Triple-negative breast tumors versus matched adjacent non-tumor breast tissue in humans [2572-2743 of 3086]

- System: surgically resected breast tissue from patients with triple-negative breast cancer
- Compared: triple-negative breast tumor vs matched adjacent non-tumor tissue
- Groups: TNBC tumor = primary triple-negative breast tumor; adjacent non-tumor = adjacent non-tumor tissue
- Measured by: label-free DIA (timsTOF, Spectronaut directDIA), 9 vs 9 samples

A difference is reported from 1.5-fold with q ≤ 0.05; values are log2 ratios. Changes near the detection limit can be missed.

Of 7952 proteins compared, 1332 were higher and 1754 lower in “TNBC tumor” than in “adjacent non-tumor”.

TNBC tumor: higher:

| gene | log2 ratio |
| --- | --- |
| GOLT1B | +0.6 |
| PCBP2 | +0.6 |
| ASCC2 | +0.6 |
| PRPF8 | +0.6 |
| CTSD | +0.6 |
| RPLP0 | +0.6 |
| ARFGAP2 | +0.6 |
| RBM27 | +0.6 |
| SRRM1 | +0.6 |
| CKAP5 | +0.6 |
| RAB43 | +0.6 |
| COX7A2L | +0.6 |
| TBCE | +0.6 |
| H0YIV9 | +0.6 |
| TBL3 | +0.6 |
| PGK1 | +0.6 |
| PUM2 | +0.6 |
| PTGES3 | +0.6 |
| UTP15 | +0.6 |
| NIBAN2 | +0.6 |
| GPD2 | +0.6 |
| USP7 | +0.6 |
| SNX27 | +0.6 |
| DAGLB | +0.6 |
| MYO1D | +0.6 |
| PELP1 | +0.6 |
| PPP6R3 | +0.6 |
| PPT1 | +0.6 |
| TRAP1 | +0.6 |
| UBE2V2 | +0.6 |
| CLASP2 | +0.6 |
| FLYWCH2 | +0.6 |
| GATAD2A | +0.6 |
| SGPL1 | +0.6 |
| RBM28 | +0.6 |
| FARP1 | +0.6 |
| PPM1G | +0.6 |
| NDUFA4 | +0.6 |
| ANAPC4 | +0.6 |
| GPC1 | +0.6 |
| SRPRA | +0.6 |
| CSNK1G3 | +0.6 |
| DNAJB1 | +0.6 |
| METAP1 | +0.6 |

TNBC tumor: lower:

| id | log2 ratio |
| --- | --- |
| NKIRAS1 | -1.1 |
| CPE | -1.1 |
| A0A5C2FW38 | -1.1 |
| STAT5B | -1.1 |
| HZGJ | -1.1 |
| NCS1 | -1.1 |
| MPDZ | -1.1 |
| THAP4 | -1.1 |
| ZFHX1B | -1.1 |
| TMT1A | -1.1 |
| PTGIS | -1.1 |
| CNTN4 | -1.1 |
| SLIT3 | -1.1 |
| SGCE | -1.1 |
| ITIH3 | -1.1 |
| ADHFE1 | -1.1 |
| ANTXR2 | -1.1 |
| DAG1 | -1.1 |
| SLC1A3 | -1.1 |
| CRISPLD2 | -1.1 |
| C9 | -1.1 |
| BLVRB | -1.1 |
| THNSL2 | -1.1 |
| TSPAN3 | -1.1 |
| GULP1 | -1.1 |
| NECTIN1 | -1.1 |
| A8K3S2 | -1.1 |
| CD59 | -1.1 |
| A0A5C2GB45 | -1.1 |
| LMOD1 | -1.1 |
| CFHR2 | -1.1 |
| PNPLA2 | -1.1 |
| TTC7A | -1.1 |
| CBX6 | -1.1 |
| CD4 | -1.1 |
| C1R | -1.1 |
| ATP2B4 | -1.1 |
| ICOSLG | -1.1 |
| DCAKD | -1.1 |
| SPTBN2 | -1.1 |
| ANXA3 | -1.1 |
| TNFSF10 | -1.1 |
| RPIA | -1.1 |
| SYNE3 | -1.1 |
| HOMER1 | -1.1 |
| UACA | -1.1 |
| C4A | -1.1 |
| TSC22D3 | -1.1 |
| SUN1 | -1.1 |
| IGFBP4 | -1.1 |
| CAMK1 | -1.1 |
| DYSF | -1.1 |
| CLU | -1.1 |
| WDFY2 | -1.1 |
| ACTR5 | -1.1 |
| ITGA3 | -1.1 |
| PCCA | -1.1 |
| CNN1 | -1.1 |
| B7Z8R5 | -1.1 |
| A0A5C2G0C6 | -1.1 |
| MTARC2 | -1.1 |
| RASIP1 | -1.1 |
| DNAJC30 | -1.1 |
| PDK2 | -1.1 |
| RTN1 | -1.1 |
| ERLIN2 | -1.1 |
| PCCB | -1.1 |
| GNA11 | -1.1 |
| PLA2G4C | -1.1 |
| ANPEP | -1.1 |
| A0A499FJL5 | -1.1 |
| SIRPA | -1.1 |
| A0A5C2GA94 | -1.1 |
| ME1 | -1.1 |
| PRKD3 | -1.1 |
| ECM1 | -1.1 |
| L3HYPDH | -1.1 |
| DPYSL2 | -1.1 |
| A0A7S5C3T0 | -1.0 |
| SEPTIN10 | -1.0 |
| C1S | -1.0 |
| AK3 | -1.0 |
| HSPG2 | -1.0 |
| COL14A1 | -1.0 |
| PHLDB2 | -1.0 |
| HPGDS | -1.0 |
| ERLIN1 | -1.0 |
| LBP | -1.0 |
| B7Z1Q2 | -1.0 |
| PLCB4 | -1.0 |
| SCD | -1.0 |
| FIBIN | -1.0 |
| TRIM2 | -1.0 |
| DLC1 | -1.0 |
| D2HGDH | -1.0 |
| BTN3A3 | -1.0 |
| DNM3 | -1.0 |
| ZYG11B | -1.0 |
| S100A4 | -1.0 |
| STON2 | -1.0 |
| A0A5C2GDS9 | -1.0 |
| ATP5F1D | -1.0 |
| LPAR1 | -1.0 |
| NT5C3B | -1.0 |
| BAG4 | -1.0 |
| ANXA1 | -1.0 |
| UGP2 | -1.0 |
| A0A384P5S9 | -1.0 |
| C8B | -1.0 |
| A2NZ55 | -1.0 |
| SEPTIN4 | -1.0 |
| A0A7S5EW27 | -1.0 |
| APOH | -1.0 |
| SLC25A23 | -1.0 |
| ZNF326 | -1.0 |
| A0A120HF56 | -1.0 |
| RIOK1 | -1.0 |
| GPX3 | -1.0 |
| MSRB3 | -1.0 |
| VAMP5 | -1.0 |
| ADH5 | -1.0 |
| PPL | -1.0 |
| F9 | -1.0 |
| OXCT1 | -1.0 |
| GIMAP7 | -1.0 |
| PLCD3 | -1.0 |
| TCTN3 | -1.0 |
| RAD23A | -1.0 |